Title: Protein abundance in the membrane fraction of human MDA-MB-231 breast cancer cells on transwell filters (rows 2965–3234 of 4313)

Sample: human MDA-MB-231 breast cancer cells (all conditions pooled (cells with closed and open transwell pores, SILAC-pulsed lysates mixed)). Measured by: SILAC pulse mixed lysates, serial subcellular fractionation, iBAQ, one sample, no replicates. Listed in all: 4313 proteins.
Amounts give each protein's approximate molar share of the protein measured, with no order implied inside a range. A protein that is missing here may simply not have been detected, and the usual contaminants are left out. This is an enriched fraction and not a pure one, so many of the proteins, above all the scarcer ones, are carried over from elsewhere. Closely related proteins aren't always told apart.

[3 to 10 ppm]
symbol,description,usual_location
AAAS,Aladin,nucleus and nuclear pore complex
AAMP,Angio-associated migratory cell protein,cell membrane and cytoplasm
AAR2,Protein AAR2 homolog,
AARS1,"Alanine--tRNA ligase, cytoplasmic",cytoplasm and nucleus
AARSD1,Alanyl-tRNA editing protein Aarsd1,cytoplasm
ACSF3,"Malonate--CoA ligase ACSF3, mitochondrial",mitochondrion
ACTL6A,Actin-like protein 6A,nucleus
ADD3,Gamma-adducin,cytoplasm and cytoskeleton
ADO,2-aminoethanethiol dioxygenase,
AGPAT2,1-acyl-sn-glycerol-3-phosphate acyltransferase beta,endoplasmic reticulum
AHR,Aryl hydrocarbon receptor,cytoplasm and nucleus
AIDA,"Axin interactor, dorsalization-associated protein",
ALKBH1,Nucleic acid dioxygenase ALKBH1,nucleus and mitochondrion
ANKRD54,Ankyrin repeat domain-containing protein 54,nucleus and cytoplasm
APBA3,Amyloid-beta A4 precursor protein-binding family A member 3,cytoplasm and perinuclear region
APH1A,Gamma-secretase subunit APH-1A,endoplasmic reticulum and Golgi
APLF,Aprataxin and PNK-like factor,nucleus and chromosome
APPL2,DCC-interacting protein 13-beta,early endosome membrane and nucleus
ARHGEF18,Rho guanine nucleotide exchange factor 18,cytoplasm and cytoskeleton
ARIH2,E3 ubiquitin-protein ligase ARIH2,nucleus and cytoplasm
ASL,Argininosuccinate lyase,
ATP11A,Phospholipid-transporting ATPase IH,cell membrane and early endosome
ATP5MG,"ATP synthase F(0) complex subunit g, mitochondrial",mitochondrion
ATP6V0A2,V-type proton ATPase 116 kDa subunit a 2,cell membrane and endosome membrane
B3GALT6,"Beta-1,3-galactosyltransferase 6",Golgi
BOP1,Ribosome biogenesis protein BOP1,nucleus and nucleolus
C2CD2,C2 domain-containing protein 2,membrane
CAB39,Calcium-binding protein 39,cytoplasm
CAMK2D,Calcium/calmodulin-dependent protein kinase type II subunit delta,cell membrane and sarcolemma
CARS2,"Probable cysteine--tRNA ligase, mitochondrial",mitochondrion
CASP4,Caspase-4,cytoplasm and cytosol
CASP7,Caspase-7,cytoplasm and cytosol
CASP8,Caspase-8,cytoplasm and nucleus
CCDC12,Coiled-coil domain-containing protein 12,
CCDC167,Coiled-coil domain-containing protein 167,membrane
CCDC9,Coiled-coil domain-containing protein 9,
CCDC9B,Coiled-coil domain-containing protein 9B,
CDC34,Ubiquitin-conjugating enzyme E2 R1,cytoplasm and nucleus
CDC42BPB,Serine/threonine-protein kinase MRCK beta,cytoplasm and cell membrane
CDH11,Cadherin-11,cell membrane
CDK6,Cyclin-dependent kinase 6,cytoplasm and nucleus
CEP43,Centrosomal protein 43,cytoplasm and cytoskeleton
CEP44,Centrosomal protein of 44 kDa,cytoplasm and cytoskeleton
CEP63,Centrosomal protein of 63 kDa,cytoplasm and cytoskeleton
CHPF2,Chondroitin sulfate glucuronyltransferase,Golgi
CIP2A,Protein CIP2A,cytoplasm and chromosome
CLCN3,H(+)/Cl(-) exchange transporter 3,early endosome membrane and late endosome membrane
CLIP2,CAP-Gly domain-containing linker protein 2,cytoplasm and cytoskeleton
CLSTN1,Calsyntenin-1,postsynaptic cell membrane and endoplasmic reticulum
COMMD5,COMM domain-containing protein 5,cytoplasm and nucleus
COQ8B,"Atypical kinase COQ8B, mitochondrial",mitochondrion and cytoplasm
COX18,"Cytochrome c oxidase assembly protein COX18, mitochondrial",mitochondrion
CSF2RA,Granulocyte-macrophage colony-stimulating factor receptor subunit alpha,cell membrane and secreted
CSRP2,Cysteine and glycine-rich protein 2,nucleus
CTDP1,RNA polymerase II subunit A C-terminal domain phosphatase,nucleus and cytoplasm
CTDSP1,Carboxy-terminal domain RNA polymerase II polypeptide A small phosphatase 1,nucleus
CTDSPL,CTD small phosphatase-like protein,nucleus
CTH,Cystathionine gamma-lyase,cytoplasm
CUX1,Homeobox protein cut-like 1,nucleus
CWF19L1,CWF19-like protein 1,
CYFIP1,Cytoplasmic FMR1-interacting protein 1,cytoplasm and perinuclear region
CYP1B1,Cytochrome P450 1B1,endoplasmic reticulum and microsome membrane
DAB2IP,Disabled homolog 2-interacting protein,cytoplasm and cell membrane
DAG1,Dystroglycan 1,secreted and extracellular space
DAPK3,Death-associated protein kinase 3,nucleus and pml body
DCUN1D3,DCN1-like protein 3,cell membrane and cytoplasm
DEGS1,Sphingolipid delta(4)-desaturase DES1,mitochondrion and endoplasmic reticulum
DIAPH3,Protein diaphanous homolog 3,cytoplasm and nucleus
DNAJC16,DnaJ homolog subfamily C member 16,endoplasmic reticulum
DNAJC30,"DnaJ homolog subfamily C member 30, mitochondrial",mitochondrion
DOCK7,Dedicator of cytokinesis protein 7,cell projection and axon
DVL2,Segment polarity protein dishevelled homolog DVL-2,cell membrane and cytoplasm
EDC4,Enhancer of mRNA-decapping protein 4,cytoplasm and p-body
EIF2A,Eukaryotic translation initiation factor 2A,
EIF2B2,Translation initiation factor eIF2B subunit beta,cytoplasm and cytosol
EIF4E,Eukaryotic translation initiation factor 4E,cytoplasm and p-body
EIF4G3,Eukaryotic translation initiation factor 4 gamma 3,
EPM2AIP1,EPM2A-interacting protein 1,endoplasmic reticulum
ERC1,ELKS/Rab6-interacting/CAST family member 1,cytoplasm and cytoskeleton
EXOC6B,Exocyst complex component 6B,
F5H0B0,,
FAM107B,Protein FAM107B,
FARP2,"FERM, ARHGEF and pleckstrin domain-containing protein 2",
FHL1,Four and a half LIM domains protein 1,cytoplasm and nucleus
FHL3,Four and a half LIM domains protein 3,nucleus and cytoplasm
FKRP,Ribitol 5-phosphate transferase FKRP,Golgi and secreted
FMR1,Fragile X messenger ribonucleoprotein 1,cytoplasm and cytoplasmic ribonucleoprotein granule
FRMD5,FERM domain-containing protein 5,membrane and cell junction
FRMD6,FERM domain-containing protein 6,cytoplasm and cell membrane
FSCN1,Fascin,cytoplasm and cytosol
GAS6,Growth arrest-specific protein 6,secreted
GATD1,Glutamine amidotransferase-like class 1 domain-containing protein 1,secreted and early endosome
GBA1,Lysosomal acid glucosylceramidase,lysosome
GFM2,"Ribosome-releasing factor 2, mitochondrial",mitochondrion
GGCT,Gamma-glutamylcyclotransferase,
GIT2,ARF GTPase-activating protein GIT2,
GLUL,Glutamine synthetase,cytoplasm and cytosol
GMPPA,Mannose-1-phosphate guanylyltransferase regulatory subunit alpha,cytoplasm
GPAT4,Glycerol-3-phosphate acyltransferase 4,endoplasmic reticulum
GPC1,Glypican-1,cell membrane and endosome
GPX1,Glutathione peroxidase 1,cytoplasm and mitochondrion
GPX4,Phospholipid hydroperoxide glutathione peroxidase GPX4,mitochondrion and cytoplasm
H3BN98,40S ribosomal protein S15a,
HCFC1,Host cell factor 1,
HIP1,Huntingtin-interacting protein 1,cytoplasm and nucleus
HSCB,Iron-sulfur cluster co-chaperone protein HscB,cytoplasm and mitochondrion
HSF1,Heat shock factor protein 1,nucleus and cytoplasm
IBA57,"Iron-sulfur cluster assembly factor IBA57, mitochondrial",mitochondrion
IGF2,Insulin-like growth factor 2,secreted
IMPA2,Inositol monophosphatase 2,cytoplasm
IMPDH1,Inosine-5'-monophosphate dehydrogenase 1,cytoplasm and nucleus
IRS1,Insulin receptor substrate 1,cytoplasm and nucleus
ISCA1,"Iron-sulfur cluster assembly 1 homolog, mitochondrial",mitochondrion
ITGB3,Integrin beta-3,cell membrane and cell projection
ITM2B,Integral membrane protein 2B,Golgi and cell membrane
ITPA,Inosine triphosphate pyrophosphatase,cytoplasm
ITPRID2,Protein ITPRID2,cytoplasm
ITSN1,Intersectin-1,endomembrane system and synapse
JAK1,Tyrosine-protein kinase JAK1,endomembrane system
KIAA0319L,Dyslexia-associated protein KIAA0319-like protein,cytoplasmic granule membrane and Golgi
KIF2A,Kinesin-like protein KIF2A,cytoplasm and cytoskeleton
KIF2C,Kinesin-like protein KIF2C,cytoplasm and cytoskeleton
KLC1,Kinesin light chain 1,cell projection and growth cone
LARP4B,La-related protein 4B,cytoplasm and cytosol
LARS1,"Leucine--tRNA ligase, cytoplasmic",cytoplasm
LCOR,Ligand-dependent corepressor,nucleus
LEMD3,Inner nuclear membrane protein Man1,nucleus
LIMCH1,LIM and calponin homology domains-containing protein 1,cytoplasm and cytoskeleton
LPCAT4,Lysophospholipid acyltransferase LPCAT4,endoplasmic reticulum
LRCH3,DISP complex protein LRCH3,cytoplasm
MACF1,Microtubule actin crosslinking factor 1,
MAIP1,"m-AAA protease-interacting protein 1, mitochondrial",mitochondrion
MALT1,Mucosa-associated lymphoid tissue lymphoma translocation protein 1,cytoplasm and perinuclear region
MAP2K4,Dual specificity mitogen-activated protein kinase kinase 4,cytoplasm and nucleus
MARS1,"Methionine--tRNA ligase, cytoplasmic",cytoplasm and cytosol
MED29,Mediator of RNA polymerase II transcription subunit 29,nucleus
METTL13,eEF1A lysine and N-terminal methyltransferase,cytoplasm and nucleus
METTL26,Methyltransferase-like 26,
MIS12,Protein MIS12 homolog,chromosome and centromere
MPG,DNA-3-methyladenine glycosylase,cytoplasm and mitochondrion
MRPL10,Large ribosomal subunit protein uL10m,mitochondrion
MRPS23,Small ribosomal subunit protein mS23,mitochondrion
MRPS27,Small ribosomal subunit protein mS27,cytoplasm and mitochondrion
MYLK,"Myosin light chain kinase, smooth muscle",cytoplasm and cell projection
NAGPA,N-acetylglucosamine-1-phosphodiester alpha-N-acetylglucosaminidase,Golgi
NBAS,NBAS subunit of NRZ tethering complex,cytoplasm and endoplasmic reticulum
NCK1,SH2/SH3 adapter protein NCK1,cytoplasm and endoplasmic reticulum
NDUFAF4,NADH dehydrogenase [ubiquinone] 1 alpha subcomplex assembly factor 4,mitochondrion and membrane
NECTIN3,Nectin-3,cell membrane and postsynaptic cell membrane
NGLY1,Peptide-N(4)-(N-acetyl-beta-glucosaminyl)asparagine amidase,cytoplasm
NMD3,60S ribosomal export protein NMD3,cytoplasm and nucleus
NOTCH2,Neurogenic locus notch homolog protein 2,cell membrane and nucleus
NRGN,Neurogranin,
NSRP1,Nuclear speckle splicing regulatory protein 1,nucleus
NUP160,Nuclear pore complex protein Nup160,nucleus and nuclear pore complex
NUP210,Nuclear pore membrane glycoprotein 210,nucleus and nuclear pore complex
OFD1,Centriole and centriolar satellite protein OFD1,cytoplasm and cytoskeleton
OXNAD1,Oxidoreductase NAD-binding domain-containing protein 1,
OXR1,Oxidation resistance protein 1,mitochondrion
PARD6B,Partitioning defective 6 homolog beta,cytoplasm and cell membrane
PCCA,"Propionyl-CoA carboxylase alpha chain, mitochondrial",mitochondrion
PCCB,"Propionyl-CoA carboxylase beta chain, mitochondrial",mitochondrion
PDCL,Phosducin-like protein,cell projection and cilium
PDXK,Pyridoxal kinase,cytoplasm and cytosol
PEX19,Peroxisomal biogenesis factor 19,cytoplasm and peroxisome
PHF6,PHD finger protein 6,nucleus and nucleolus
PIK3R4,Phosphoinositide 3-kinase regulatory subunit 4,late endosome and cytoplasmic vesicle
PKN1,Serine/threonine-protein kinase N1,cytoplasm and nucleus
PLPBP,Pyridoxal phosphate homeostasis protein,
PLXNA1,Plexin-A1,cell membrane
PNPLA8,Calcium-independent phospholipase A2-gamma,endoplasmic reticulum and mitochondrion
POLG,DNA polymerase subunit gamma-1,mitochondrion
PPP1R12C,Protein phosphatase 1 regulatory subunit 12C,cytoplasm and cytoskeleton
PPP1R21,Protein phosphatase 1 regulatory subunit 21,early endosome
PPP6R3,Serine/threonine-protein phosphatase 6 regulatory subunit 3,cytoplasm and nucleus
PREP,Prolyl endopeptidase,cytoplasm
PRKCA,Protein kinase C alpha type,cytoplasm and cell membrane
PRPF6,Pre-mRNA-processing factor 6,nucleus and nucleoplasm
PSMG1,Proteasome assembly chaperone 1,cytoplasm and endoplasmic reticulum
PTPN12,Tyrosine-protein phosphatase non-receptor type 12,cytoplasm and cell junction
PTPN14,Tyrosine-protein phosphatase non-receptor type 14,cytoplasm and cytoskeleton
PTPN23,Tyrosine-protein phosphatase non-receptor type 23,nucleus and cytoplasm
PTPRA,Receptor-type tyrosine-protein phosphatase alpha,cell membrane and cell junction
PTPRE,Receptor-type tyrosine-protein phosphatase epsilon,cell membrane and cytoplasm
PTPRK,Receptor-type tyrosine-protein phosphatase kappa,cell junction and adherens junction
PURB,Transcriptional regulator protein Pur-beta,nucleus
PXDN,Peroxidasin homolog,secreted and extracellular space
PYCR3,Pyrroline-5-carboxylate reductase 3,cytoplasm
QRSL1,"Glutamyl-tRNA(Gln) amidotransferase subunit A, mitochondrial",mitochondrion
RABL6,Rab-like protein 6,cytoplasm and nucleus
RAF1,RAF proto-oncogene serine/threonine-protein kinase,cytoplasm and cell membrane
RANBP2,E3 SUMO-protein ligase RanBP2,nucleus and nuclear pore complex
RFT1,Man(5)GlcNAc(2)-PP-dolichol translocation protein RFT1,endoplasmic reticulum
RGL2,Ral guanine nucleotide dissociation stimulator-like 2,
RHBDF1,Inactive rhomboid protein 1,endoplasmic reticulum and Golgi
RING1,E3 ubiquitin-protein ligase RING1,nucleus
RIPOR1,Rho family-interacting cell polarization regulator 1,cytoplasm and Golgi
RMC1,Regulator of MON1-CCZ1 complex,lysosome and late endosome membrane
RNF14,E3 ubiquitin-protein ligase RNF14,cytoplasm and nucleus
RPE,Ribulose-phosphate 3-epimerase,
RPS6KA4,Ribosomal protein S6 kinase alpha-4,nucleus
RRM2B,Ribonucleoside-diphosphate reductase subunit M2 B,cytoplasm and nucleus
RTF1,RNA polymerase-associated protein RTF1 homolog,nucleus and nucleoplasm
SDAD1,Protein SDA1 homolog,nucleus and nucleolus
SEMG1,Semenogelin-1,secreted
SEPHS2,"Selenide, water dikinase 2",
SETD3,Actin-histidine N-methyltransferase,cytoplasm and nucleus
SH2D4A,SH2 domain-containing protein 4A,cytoplasm
SH3BP4,SH3 domain-binding protein 4,membrane and clathrin-coated pit
SHCBP1,SHC SH2 domain-binding protein 1,midbody and cytoplasm
SHMT1,"Serine hydroxymethyltransferase, cytosolic",cytoplasm
SHTN1,Shootin-1,perikaryon and cell projection
SIKE1,Suppressor of IKBKE 1,cytoplasm
SLC12A2,Solute carrier family 12 member 2,basolateral cell membrane
SLC12A4,Solute carrier family 12 member 4,cell membrane
SLC35F2,Solute carrier family 35 member F2,membrane
SLC44A2,Choline transporter-like protein 2,cell membrane and mitochondrion
SMNDC1,Survival of motor neuron-related-splicing factor 30,nucleus and cajal body
SNAPIN,SNARE-associated protein Snapin,membrane and cytoplasm
SNTB1,Beta-1-syntrophin,cell membrane and sarcolemma
SNX9,Sorting nexin-9,cytoplasmic vesicle membrane and cell membrane
SOAT1,Sterol O-acyltransferase 1,endoplasmic reticulum
SORCS2,VPS10 domain-containing receptor SorCS2,cell membrane and cell projection
SPECC1,Cytospin-B,nucleus and membrane
SPRED1,"Sprouty-related, EVH1 domain-containing protein 1",cell membrane and membrane
SRPK2,SRSF protein kinase 2,cytoplasm and nucleus
ST7,Suppressor of tumorigenicity 7 protein,membrane
STAT1,Signal transducer and activator of transcription 1-alpha/beta,cytoplasm and nucleus
STK26,Serine/threonine-protein kinase 26,cytoplasm and Golgi
STX17,Syntaxin-17,endoplasmic reticulum and smooth endoplasmic reticulum membrane
TBC1D10A,TBC1 domain family member 10A,cell projection and microvillus
TBC1D4,TBC1 domain family member 4,cytoplasm
TBCD,Tubulin-specific chaperone D,cell junction and tight junction
TBL1XR1,F-box-like/WD repeat-containing protein TBL1XR1,nucleus
TCOF1,Treacle protein,nucleus and nucleolus
TLE1/TLE4,Transducin-like enhancer protein 1,nucleus
TRIM32,E3 ubiquitin-protein ligase TRIM32,cytoplasm and mitochondrion
TRIP13,Pachytene checkpoint protein 2 homolog,
TSC22D2,TSC22 domain family protein 2,
TSC22D4,TSC22 domain family protein 4,nucleus and cytoplasm
TSEN15,tRNA-splicing endonuclease subunit Sen15,nucleus and nucleolus
TSKU,Tsukushi,secreted
TSR1,Pre-rRNA-processing protein TSR1 homolog,nucleus and nucleolus
TTC19,"Tetratricopeptide repeat protein 19, mitochondrial",mitochondrion
TUBB3,Tubulin beta-3 chain,cytoplasm and cytoskeleton
UAP1,UDP-N-acetylhexosamine pyrophosphorylase,cytoplasm and cytosol
UBA3,NEDD8-activating enzyme E1 catalytic subunit,
UBA7,Ubiquitin-like modifier-activating enzyme 7,cytoplasm and nucleus
UBE2E2,Ubiquitin-conjugating enzyme E2 E2,
UBE2Z,Ubiquitin-conjugating enzyme E2 Z,cytoplasm and nucleus
UBL5,Ubiquitin-like protein 5,cytoplasm and nucleus
UBR4,E3 ubiquitin-protein ligase UBR4,cytoplasm and cytoskeleton
UBR5,E3 ubiquitin-protein ligase UBR5,nucleus and cytoplasm
UBTF,Nucleolar transcription factor 1,nucleus and nucleolus
UEVLD,Ubiquitin-conjugating enzyme E2 variant 3,
UFM1,Ubiquitin-fold modifier 1,nucleus and cytoplasm
URI1,Unconventional prefoldin RPB5 interactor 1,nucleus and cytoplasm
USP20,Ubiquitin carboxyl-terminal hydrolase 20,cytoplasm and endoplasmic reticulum
USP7,Ubiquitin carboxyl-terminal hydrolase 7,nucleus and cytoplasm
USP9X,Ubiquitin carboxyl-terminal hydrolase 9X,cytoplasm and cytosol
VPS26B,Vacuolar protein sorting-associated protein 26B,cytoplasm and membrane
VPS29,Vacuolar protein sorting-associated protein 29,cytoplasm and membrane
VPS52,Vacuolar protein sorting-associated protein 52 homolog,Golgi and endosome membrane
WIPF1,WAS/WASL-interacting protein family member 1,cytoplasmic vesicle and cytoplasm
WTAP,Pre-mRNA-splicing regulator WTAP,nucleus and nucleoplasm
XPNPEP1,Xaa-Pro aminopeptidase 1,cytoplasm and cytosol
ZCCHC8,Zinc finger CCHC domain-containing protein 8,nucleus and nucleoplasm
ZFYVE1,Zinc finger FYVE domain-containing protein 1,Golgi and endoplasmic reticulum
ZNF285,Zinc finger protein 285,nucleus
ZSCAN18,Zinc finger and SCAN domain-containing protein 18,nucleus